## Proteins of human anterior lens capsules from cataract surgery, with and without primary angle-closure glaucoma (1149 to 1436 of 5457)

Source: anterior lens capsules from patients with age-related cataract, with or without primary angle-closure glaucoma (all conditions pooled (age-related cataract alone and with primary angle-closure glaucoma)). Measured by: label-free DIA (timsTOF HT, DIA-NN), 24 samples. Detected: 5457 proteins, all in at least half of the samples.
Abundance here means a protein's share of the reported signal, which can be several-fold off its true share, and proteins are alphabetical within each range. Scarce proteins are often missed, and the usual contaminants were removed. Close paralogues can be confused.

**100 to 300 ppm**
Gene	Accession	Protein
A1BG	P04217	Alpha-1B-glycoprotein
AFG3L2	Q9Y4W6	Mitochondrial inner membrane m-AAA protease component AFG3L2
BIN1	O00499	Myc box-dependent-interacting protein 1
BPNT1	O95861	3'(2'),5'-bisphosphate nucleotidase 1
C2	P06681	Complement C2
CDC37	Q16543	Hsp90 co-chaperone Cdc37
CES1	P23141	Liver carboxylesterase 1
CHDH	Q8NE62	Choline dehydrogenase, mitochondrial
COL4A6	Q14031	Collagen alpha-6(IV) chain
COPA	P53621	Coatomer subunit alpha
CXADR	P78310	Coxsackievirus and adenovirus receptor
EIF4H	Q15056	Eukaryotic translation initiation factor 4H
ETFDH	Q16134	Electron transfer flavoprotein-ubiquinone oxidoreductase, mitochondrial
HEXB	P07686	Beta-hexosaminidase subunit beta
HMGB2	P26583	High mobility group protein B2
HUWE1	Q7Z6Z7	E3 ubiquitin-protein ligase HUWE1
IDH3B	O43837	Isocitrate dehydrogenase [NAD] subunit beta, mitochondrial
LRIT1	Q9P2V4	Leucine-rich repeat, immunoglobulin-like domain and transmembrane domain-containing protein 1
MFAP1	P55081	Microfibrillar-associated protein 1
MTAP	Q13126	S-methyl-5'-thioadenosine phosphorylase
MTHFD1	P11586	C-1-tetrahydrofolate synthase, cytoplasmic
NFIX	Q14938	Nuclear factor 1 X-type
OXR1	Q8N573	Oxidation resistance protein 1
PLG	P00747	Plasminogen
PRAF2	O60831	PRA1 family protein 2
PTRHD1	Q6GMV3	Putative peptidyl-tRNA hydrolase PTRHD1
RAB8A	P61006	Ras-related protein Rab-8A
RAP1GDS1	P52306	Rap1 GTPase-GDP dissociation stimulator 1
RBM3	P98179	RNA-binding protein 3
RMDN3	Q96TC7	Regulator of microtubule dynamics protein 3
RPUSD3	Q6P087	Mitochondrial mRNA pseudouridine synthase RPUSD3
SNTB2	Q13425	Beta-2-syntrophin
SRP9	P49458	Signal recognition particle 9 kDa protein
TP53I3	Q53FA7	Quinone oxidoreductase PIG3
TSN	Q15631	Translin
USP10	Q14694	Ubiquitin carboxyl-terminal hydrolase 10
VPS26A	O75436	Vacuolar protein sorting-associated protein 26A
WASF2	Q9Y6W5	Actin-binding protein WASF2

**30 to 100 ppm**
Gene name	Accession	Description
AAMDC	Q9H7C9	Mth938 domain-containing protein
ABHD10	Q9NUJ1	Palmitoyl-protein thioesterase ABHD10, mitochondrial
ABHD14B	Q96IU4	Putative protein-lysine deacylase ABHD14B
ACADS	P16219	Short-chain specific acyl-CoA dehydrogenase, mitochondrial
ACIN1	Q9UKV3	Apoptotic chromatin condensation inducer in the nucleus
ACLY	P53396	ATP-citrate synthase
ACO2	Q99798	Aconitate hydratase, mitochondrial
ACOT9	Q9Y305	Acyl-coenzyme A thioesterase 9, mitochondrial
ADSL	P30566	Adenylosuccinate lyase
AGPAT1	Q99943	1-acyl-sn-glycerol-3-phosphate acyltransferase alpha
AHCYL1	O43865	S-adenosylhomocysteine hydrolase-like protein 1
ALG1	Q9BT22	Chitobiosyldiphosphodolichol beta-mannosyltransferase
ANAPC4	Q9UJX5	Anaphase-promoting complex subunit 4
ANG	P03950	Angiogenin
ANK2	Q01484	Ankyrin-2
AP2A2	O94973	AP-2 complex subunit alpha-2
APP	P05067	Amyloid-beta precursor protein
APPL1	Q9UKG1	DCC-interacting protein 13-alpha
ARL8A	Q96BM9	ADP-ribosylation factor-like protein 8A
ATP5MJ	P56378	ATP synthase F(0) complex subunit j, mitochondrial
ATP6V1G1	O75348	V-type proton ATPase subunit G 1
AZGP1	P25311	Zinc-alpha-2-glycoprotein
BCKDHA	P12694	2-oxoisovalerate dehydrogenase subunit alpha, mitochondrial
C4BPA	P04003	C4b-binding protein alpha chain
CACYBP	Q9HB71	Calcyclin-binding protein
CALD1	Q05682	Caldesmon
CAP2	P40123	Adenylyl cyclase-associated protein 2
CBX3	Q13185	Chromobox protein homolog 3
CDIPT	O14735	CDP-diacylglycerol--inositol 3-phosphatidyltransferase
CFH	P08603	Complement factor H
CFI	P05156	Complement factor I
CIAO1	O76071	Probable cytosolic iron-sulfur protein assembly protein CIAO1
CLCN7	P51798	H(+)/Cl(-) exchange transporter 7
COPS4	Q9BT78	COP9 signalosome complex subunit 4
COPS5	Q92905	COP9 signalosome complex subunit 5
CSE1L	P55060	Exportin-2
CTBP1	Q13363	C-terminal-binding protein 1
CTSF	Q9UBX1	Cathepsin F
CUL4B	Q13620	Cullin-4B
CYB5A	P00167	Cytochrome b5
CYB5B	O43169	Cytochrome b5 type B
CYC1	P08574	Cytochrome c1, heme protein, mitochondrial
CYFIP2	Q96F07	Cytoplasmic FMR1-interacting protein 2
CYP27A1	Q02318	Sterol 26-hydroxylase, mitochondrial
DBN1	Q16643	Drebrin
DHODH	Q02127	Dihydroorotate dehydrogenase (quinone), mitochondrial
DNAJB1	P25685	DnaJ homolog subfamily B member 1
DST	Q03001	Dystonin
DYNC1LI2	O43237	Cytoplasmic dynein 1 light intermediate chain 2
EIF2AK2	P19525	Interferon-induced, double-stranded RNA-activated protein kinase
EIF2S3	P41091	Eukaryotic translation initiation factor 2 subunit 3
EIF3H	O15372	Eukaryotic translation initiation factor 3 subunit H
EIF5A	P63241	Eukaryotic translation initiation factor 5A-1
ELAVL1	Q15717	ELAV-like protein 1
ELMO2	Q96JJ3	Engulfment and cell motility protein 2
EMILIN1	Q9Y6C2	EMILIN-1
EPB41L1	Q9H4G0	Band 4.1-like protein 1
EPHX2	P34913	Bifunctional epoxide hydrolase 2
EPPK1	P58107	Epiplakin
ERAP1	Q9NZ08	Endoplasmic reticulum aminopeptidase 1
ETFA	P13804	Electron transfer flavoprotein subunit alpha, mitochondrial
F13A1	P00488	Coagulation factor XIII A chain
FAM114A1	Q8IWE2	Protein NOXP20
FARSA	Q9Y285	Phenylalanine--tRNA ligase alpha subunit
FASN	P49327	Fatty acid synthase
FAU	P62861	Ubiquitin-like FUBI-ribosomal protein eS30 fusion protein
FBL	P22087	rRNA 2'-O-methyltransferase fibrillarin
FBLN7	Q53RD9	Fibulin-7
FKBP3	Q00688	Peptidyl-prolyl cis-trans isomerase FKBP3
FKBP4	Q02790	Peptidyl-prolyl cis-trans isomerase FKBP4
FUBP1	Q96AE4	Far upstream element-binding protein 1
FZD7	O75084	Frizzled-7
GATM	P50440	Glycine amidinotransferase, mitochondrial
GBA1	P04062	Lysosomal acid glucosylceramidase
GCLC	P48506	Glutamate--cysteine ligase catalytic subunit
GCSH	P23434	Glycine cleavage system H protein, mitochondrial
GLRX3	O76003	Glutaredoxin-3
GNAI2	P04899	Guanine nucleotide-binding protein G(i) subunit alpha-2
GNB1	P62873	Guanine nucleotide-binding protein G(I)/G(S)/G(T) subunit beta-1
GNG12	Q9UBI6	Guanine nucleotide-binding protein G(I)/G(S)/G(O) subunit gamma-12
GPD1L	Q8N335	Glycerol-3-phosphate dehydrogenase 1-like protein
GSR	P00390	Glutathione reductase, mitochondrial
GSTM4	Q03013	Glutathione S-transferase Mu 4
GSTT2/GSTT2B	P0CG29	Glutathione S-transferase theta-2
HACD3	Q9P035	Very-long-chain (3R)-3-hydroxyacyl-CoA dehydratase 3
HAGH	Q16775	Hydroxyacylglutathione hydrolase, mitochondrial
HARS2	P49590	Histidine--tRNA ligase, mitochondrial
HEBP1	Q9NRV9	Heme-binding protein 1
HERC4	Q5GLZ8	Probable E3 ubiquitin-protein ligase HERC4
HIP1R	O75146	Huntingtin-interacting protein 1-related protein
HM13	Q8TCT9	Signal peptide peptidase
HNMT	P50135	Histamine N-methyltransferase
HNRNPH2	P55795	Heterogeneous nuclear ribonucleoprotein H2
HPD	P32754	4-hydroxyphenylpyruvate dioxygenase
HSDL1	Q3SXM5	Inactive hydroxysteroid dehydrogenase-like protein 1
HSDL2	Q6YN16	Hydroxysteroid dehydrogenase-like protein 2
IGF2R	P11717	Cation-independent mannose-6-phosphate receptor
IGHV1-3	A0A0C4DH29	Immunoglobulin heavy variable 1-3
INF2	Q27J81	Inverted formin-2
IRAK4	Q9NWZ3	Interleukin-1 receptor-associated kinase 4
ISYNA1	Q9NPH2	Inositol-3-phosphate synthase 1
ITGA3	P26006	Integrin alpha-3
ITGB1	P05556	Integrin beta-1
ITIH5	Q86UX2	Inter-alpha-trypsin inhibitor heavy chain H5
JAM3	Q9BX67	Junctional adhesion molecule C
KARS1	Q15046	Lysine--tRNA ligase
KDSR	Q06136	3-ketodihydrosphingosine reductase
KIF5B	P33176	Kinesin-1 heavy chain
KLKB1	P03952	Plasma kallikrein
LARP7	Q4G0J3	La-related protein 7
LARS1	Q9P2J5	Leucine--tRNA ligase, cytoplasmic
LARS2	Q15031	Leucine--tRNA ligase, mitochondrial
LEFTY2	O00292	Left-right determination factor 2
LGALS3	P17931	Galectin-3
LRP1	Q07954	Prolow-density lipoprotein receptor-related protein 1
LSS	P48449	Lanosterol synthase
LYPLA1	O75608	Acyl-protein thioesterase 1
LYPLAL1	Q5VWZ2	Lysophospholipase-like protein 1
MAGOH/MAGOHB	P61326	Protein mago nashi homolog
MAPK1	P28482	Mitogen-activated protein kinase 1
MAPRE1	Q15691	Microtubule-associated protein RP/EB family member 1
MBOAT7	Q96N66	Membrane-bound acylglycerophosphatidylinositol O-acyltransferase MBOAT7
MCTS1	Q9ULC4	Malignant T-cell-amplified sequence 1
MECP2	P51608	Methyl-CpG-binding protein 2
MIOS	Q9NXC5	GATOR2 complex protein MIOS
MLEC	Q14165	Malectin
MOGS	Q13724	Mannosyl-oligosaccharide glucosidase
MPC2	O95563	Mitochondrial pyruvate carrier 2
MPDU1	O75352	Mannose-P-dolichol utilization defect 1 protein
MPV17	P39210	Mitochondrial inner membrane protein Mpv17
MRRF	Q96E11	Ribosome-recycling factor, mitochondrial
MTARC2	Q969Z3	Mitochondrial amidoxime reducing component 2
MTCH2	Q9Y6C9	Mitochondrial carrier homolog 2
MYO18A	Q92614	Unconventional myosin-XVIIIa
NACA	E9PAV3	Nascent polypeptide-associated complex subunit alpha, muscle-specific form
NAGK	Q9UJ70	N-acetyl-D-glucosamine kinase
NDRG1	Q92597	Protein NDRG1
NDUFA6	P56556	NADH dehydrogenase [ubiquinone] 1 alpha subcomplex subunit 6
NDUFA7	O95182	NADH dehydrogenase [ubiquinone] 1 alpha subcomplex subunit 7
NDUFAF2	Q8N183	NADH dehydrogenase [ubiquinone] 1 alpha subcomplex assembly factor 2
NDUFB7	P17568	NADH dehydrogenase [ubiquinone] 1 beta subcomplex subunit 7
NDUFB8	O95169	NADH dehydrogenase [ubiquinone] 1 beta subcomplex subunit 8, mitochondrial
NDUFB9	Q9Y6M9	NADH dehydrogenase [ubiquinone] 1 beta subcomplex subunit 9
NDUFS8	O00217	NADH dehydrogenase [ubiquinone] iron-sulfur protein 8, mitochondrial
NEFL	P07196	Neurofilament light polypeptide
NRAS	P01111	GTPase NRas
NSUN2	Q08J23	RNA cytosine C(5)-methyltransferase NSUN2
NUMA1	Q14980	Nuclear mitotic apparatus protein 1
NUP93	Q8N1F7	Nuclear pore complex protein Nup93
OCIAD1	Q9NX40	OCIA domain-containing protein 1
OGA	O60502	Protein O-GlcNAcase
OGDH	Q02218	2-oxoglutarate dehydrogenase complex component E1
ORM1	P02763	Alpha-1-acid glycoprotein 1
OSBPL10	Q9BXB5	Oxysterol-binding protein-related protein 10
OXCT1	P55809	Succinyl-CoA:3-ketoacid coenzyme A transferase 1, mitochondrial
P4HA1	P13674	Prolyl 4-hydroxylase subunit alpha-1
PDAP1	Q13442	28 kDa heat- and acid-stable phosphoprotein
PDZK1	Q5T2W1	Na(+)/H(+) exchange regulatory cofactor NHE-RF3
PEAK1	Q9H792	Inactive tyrosine-protein kinase PEAK1
PFDN2	Q9UHV9	Prefoldin subunit 2
PIN1	Q13526	Peptidyl-prolyl cis-trans isomerase NIMA-interacting 1
PITHD1	Q9GZP4	PITH domain-containing protein 1
PITPNA	Q00169	Phosphatidylinositol transfer protein alpha isoform
PLCD3	Q8N3E9	1-phosphatidylinositol 4,5-bisphosphate phosphodiesterase delta-3
PLOD1	Q02809	Procollagen-lysine,2-oxoglutarate 5-dioxygenase 1
PLP2	Q04941	Proteolipid protein 2
PMVK	Q15126	Phosphomevalonate kinase
PPM1L	Q5SGD2	Protein phosphatase 1L
PPP1R7	Q15435	Protein phosphatase 1 regulatory subunit 7
PRPF6	O94906	Pre-mRNA-processing factor 6
PSMC5	P62195	26S proteasome regulatory subunit 8
PSMD1	Q99460	26S proteasome non-ATPase regulatory subunit 1
PSMD8	P48556	26S proteasome non-ATPase regulatory subunit 8
PTGFRN	Q9P2B2	Prostaglandin F2 receptor negative regulator
PTGR1	Q14914	Prostaglandin reductase 1
PTK7	Q13308	Inactive tyrosine-protein kinase 7
PUDP	Q08623	Pseudouridine-5'-phosphatase
QPRT	Q15274	Nicotinate-nucleotide pyrophosphorylase [carboxylating]
RAB1B	Q9H0U4	Ras-related protein Rab-1B
RAB21	Q9UL25	Ras-related protein Rab-21
RAB5B	P61020	Ras-related protein Rab-5B
RAB6B	Q9NRW1	Ras-related protein Rab-6B
RAD23B	P54727	UV excision repair protein RAD23 homolog B
RBM12B	Q8IXT5	RNA-binding protein 12B
RHOG	P84095	Rho-related GTP-binding protein RhoG
RINT1	Q6NUQ1	RAD50-interacting protein 1
RPA1	P27694	Replication protein A 70 kDa DNA-binding subunit
RPA3	P35244	Replication protein A 14 kDa subunit
RPL24	P83731	Large ribosomal subunit protein eL24
RPL36A	P83881	Large ribosomal subunit protein eL42
RPS24	P62847	Small ribosomal subunit protein eS24
RTN2	O75298	Reticulon-2
RTRAF	Q9Y224	RNA transcription, translation and transport factor protein
SAMM50	Q9Y512	Sorting and assembly machinery component 50 homolog
SARDH	Q9UL12	Sarcosine dehydrogenase, mitochondrial
SCARB1	Q8WTV0	Scavenger receptor class B member 1
SEMA3C	Q99985	Semaphorin-3C
SEMA3F	Q13275	Semaphorin-3F
SERPINA4	P29622	Kallistatin
SERPINF2	P08697	Alpha-2-antiplasmin
SH3PXD2B	A1X283	SH3 and PX domain-containing protein 2B
SKIC3	Q6PGP7	Superkiller complex protein 3
SKP1	P63208	S-phase kinase-associated protein 1
SLC15A2	Q16348	Solute carrier family 15 member 2
SLC3A2	P08195	Amino acid transporter heavy chain SLC3A2
SMU1	Q2TAY7	WD40 repeat-containing protein SMU1
SNX5	Q9Y5X3	Sorting nexin-5
SNX6	Q9UNH7	Sorting nexin-6
SQOR	Q9Y6N5	Sulfide:quinone oxidoreductase, mitochondrial
SRP14	P37108	Signal recognition particle 14 kDa protein
SRSF9	Q13242	Serine/arginine-rich splicing factor 9
STAT3	P40763	Signal transducer and activator of transcription 3
STIM1	Q13586	Stromal interaction molecule 1
STRAP	Q9Y3F4	Serine-threonine kinase receptor-associated protein
SUMO3	P55854	Small ubiquitin-related modifier 3
TANGO2	Q6ICL3	Transport and Golgi organization protein 2 homolog
TARDBP	Q13148	TAR DNA-binding protein 43
TAX1BP3	O14907	Tax1-binding protein 3
TES	Q9UGI8	Testin
TFAM	Q00059	Transcription factor A, mitochondrial
TIMM13	Q9Y5L4	Mitochondrial import inner membrane translocase subunit Tim13
TIMM21	Q9BVV7	Mitochondrial import inner membrane translocase subunit Tim21
TKFC	Q3LXA3	Triokinase/FMN cyclase
TLN2	Q9Y4G6	Talin-2
TMEM109	Q9BVC6	Voltage-gated monoatomic cation channel TMEM109
TMEM33	P57088	Transmembrane protein 33
TNPO1	Q92973	Transportin-1
TOM1L1	O75674	TOM1-like protein 1
TOMM20	Q15388	Mitochondrial import receptor subunit TOM20 homolog
TOMM70	O94826	Mitochondrial import receptor subunit TOM70
TRIM16	O95361	Tripartite motif-containing protein 16
TRIM36	Q9NQ86	E3 ubiquitin-protein ligase TRIM36
TRIP6	Q15654	Thyroid receptor-interacting protein 6
UBA2	Q9UBT2	SUMO-activating enzyme subunit 2
UBE2I	P63279	SUMO-conjugating enzyme UBC9
UBE2R2	Q712K3	Ubiquitin-conjugating enzyme E2 R2
UBE2V2	Q15819	Ubiquitin-conjugating enzyme E2 variant 2
UFC1	Q9Y3C8	Ubiquitin-fold modifier-conjugating enzyme 1
UGGT1	Q9NYU2	UDP-glucose:glycoprotein glucosyltransferase 1
UGT3A2	Q3SY77	UDP-glucuronosyltransferase 3A2
UMPS	P11172	Uridine 5'-monophosphate synthase
UQCRB	P14927	Cytochrome b-c1 complex subunit 7
UTRN	P46939	Utrophin
VPS11	Q9H270	Vacuolar protein sorting-associated protein 11 homolog
VPS29	Q9UBQ0	Vacuolar protein sorting-associated protein 29
VPS33B	Q9H267	Vacuolar protein sorting-associated protein 33B
VPS4B	O75351	Vacuolar protein sorting-associated protein 4B
XPO7	Q9UIA9	Exportin-7
ZMPSTE24	O75844	CAAX prenyl protease 1 homolog
ZYX	Q15942	Zyxin